## LHP1 La protein homolog in Saccharomyces cerevisiae

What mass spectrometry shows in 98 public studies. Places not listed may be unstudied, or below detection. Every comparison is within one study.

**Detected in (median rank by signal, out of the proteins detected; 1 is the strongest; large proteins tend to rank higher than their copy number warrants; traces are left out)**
- cultured cells; no. 720 of 3000 (85 studies, middle half 510 to 870)
- colonies; no. 940 of 2500 (1 study)
- meiotic cells; no. 1000 of 2600 (1 study)

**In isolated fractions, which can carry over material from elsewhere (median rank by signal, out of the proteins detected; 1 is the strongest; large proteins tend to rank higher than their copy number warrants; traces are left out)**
- cultured cells, soluble fraction; no. 480 of 2700 (2 studies, 460 to 500)
- cultured cells, 78,000 g pellet; no. 580 of 2800 (1 study)
- cultured cells, cytosol; no. 580 of 2600 (1 study)
- cultured cells, chromatin; no. 900 of 4300 (2 studies, 460 to 1300)
- cultured cells, 24,000 g pellet; no. 810 of 3400 (1 study)
- cultured cells, nucleus; no. 860 of 3400 (2 studies, 810 to 910)
- cultured cells, 12,000 g pellet; no. 980 of 3600 (1 study)

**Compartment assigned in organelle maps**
- nucleus; yeast cells

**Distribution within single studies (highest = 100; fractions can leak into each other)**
- fractions of cultured cells: whole 100, crude membranes 36, carbonate-washed membranes 12, ER membranes, Rtn1 immunoisolation 6
- fractions of cultured cells: 50 kDa filter retentate 100, 100 kDa filter retentate 52, 30 kDa filter retentate 44
- fractions of cultured cells: cytosol 100, 78,000 g pellet 74, 24,000 g pellet 59, 3,000 g pellet 58, down to 1,000 g pellet 45

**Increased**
- 42 °C for 60 min vs 25 °C, Hsf1-depleted Msn2/4-deleted cells — Saccharomyces cerevisiae cells — 1.8x (n=3)
- 2 h recovery vs YPE growth, wild type — Saccharomyces cerevisiae cells — 1.6x (n=3)

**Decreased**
- tunicamycin (4 h) vs untreated — wild-type Saccharomyces cerevisiae cells grown in SCD medium — 1.7x (n=4)
- 37 °C for 30 min then recovery at 25 °C vs 25 °C — soluble fraction of Saccharomyces cerevisiae cultures — 1.7x (n=3)
- 46 °C for 30 min vs 25 °C — soluble fraction of Saccharomyces cerevisiae cultures — 2.3x (n=3)
- ndt80 deletion vs wild type, both at 10 h in sporulation medium — diploid SK1 budding yeast cells — 1.7x (n=3)
- ethanol vs glucose as carbon source, wild type — Saccharomyces cerevisiae cells — 1.6x (n=4)

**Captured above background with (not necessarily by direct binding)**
- Myc-tagged N-terminal deletion Stm1 pull-down vs control pull-down — anti-Myc pull-downs from Saccharomyces cerevisiae cells — quantified only in Stm1 deltaN (n=3)
- Prp43-TAP pull-down vs untagged control pull-down — TAP pull-downs from Saccharomyces cerevisiae BY4741 cells grown in YPD — 8.4x (n=4)
- FLAG-tagged Jlp2 pull-down vs HA-tagged Jlp2 control — anti-FLAG pull-downs from Saccharomyces cerevisiae cells — 9.4x (n=4)

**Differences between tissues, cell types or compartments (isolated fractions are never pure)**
- Elo3-isolated ER membranes vs whole cell lysate — Saccharomyces cerevisiae cells expressing Elo3 bait grown in SCD complete medium — 12x lower (n=3)
- Rtn1-isolated ER membranes vs whole cell lysate — Saccharomyces cerevisiae cells expressing Rtn1 bait grown in SCD complete medium — 16x lower (n=3)

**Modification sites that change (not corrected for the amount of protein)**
- S19 phosphorylation (P33399): rapamycin for 1 h vs untreated, in npr1 deletion cells — Saccharomyces cerevisiae cells grown in synthetic dextrose complete medium — 1.5x lower (n=3)
- S19 phosphorylation (P33399): starvation vs exponential growth — Saccharomyces cerevisiae BY4741 cells — 2x higher (n=2)
- S2 phosphorylation (P33399): nitrogen starvation vs exponential growth, wild type — Saccharomyces cerevisiae wild-type cells grown in synthetic dextrose complete medium — 1.5x lower (n=6)
- S235 phosphorylation (P33399): nitrogen starvation vs exponential growth, wild type — Saccharomyces cerevisiae wild-type cells grown in synthetic dextrose complete medium — 12x lower (n=6)
- S235 phosphorylation (P33399): starvation vs exponential growth — Saccharomyces cerevisiae BY4741 cells — 9x lower (n=2)
- S259 phosphorylation (P33399): 8 days of starvation vs exponential growth, both untreated — Saccharomyces cerevisiae cells grown in SD medium — quantified only in day 8 untreated (n=3)
- S263 phosphorylation (P33399): rapamycin for 1 h vs untreated, in npr1 deletion cells — Saccharomyces cerevisiae cells grown in synthetic dextrose complete medium — 1.9x lower (n=3)
- S264 phosphorylation (P33399): rapamycin for 1 h vs untreated, in npr1 deletion cells — Saccharomyces cerevisiae cells grown in synthetic dextrose complete medium — 2.3x lower (n=3)
- S264 phosphorylation (P33399): 8 days of starvation vs exponential growth, both untreated — Saccharomyces cerevisiae cells grown in SD medium — 3.9x higher (n=3)
- S264 phosphorylation (P33399): nitrogen starvation vs exponential growth, wild type — Saccharomyces cerevisiae wild-type cells grown in synthetic dextrose complete medium — 2.6x lower (n=6)